Vps37B, LD45836p in Drosophila melanogaster [Q9VN88]

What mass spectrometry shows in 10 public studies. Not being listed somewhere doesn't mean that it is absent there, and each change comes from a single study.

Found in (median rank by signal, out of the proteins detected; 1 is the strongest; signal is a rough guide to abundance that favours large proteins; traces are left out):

S2R+ cells; #1300 of 4200 (1 study)
testis; #1800 of 5700 (1 study)
prepupa; #2400 of 6900 (1 study)
larva; #2200 of 5100 (2 studies, 2000 to 2400)
head; #3200 of 5300 (3 studies, 2200 to 3300)

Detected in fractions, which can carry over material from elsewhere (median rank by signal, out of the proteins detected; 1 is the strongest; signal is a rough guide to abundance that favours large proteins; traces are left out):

S2 cells, lipid droplets; #770 of 4100 (1 study)
L2-4 cells, cytoplasm; #840 of 3300 (1 study)
L2-4 cells, membranes; #1200 of 3900 (1 study)

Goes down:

P. entomophila infection (6 h) vs uninfected [dissected guts of adult male Drosophila melanogaster]: 2.9× (n=5)
P. entomophila infection (16 h) vs uninfected [dissected guts of adult male Drosophila melanogaster]: 2.3× (n=5)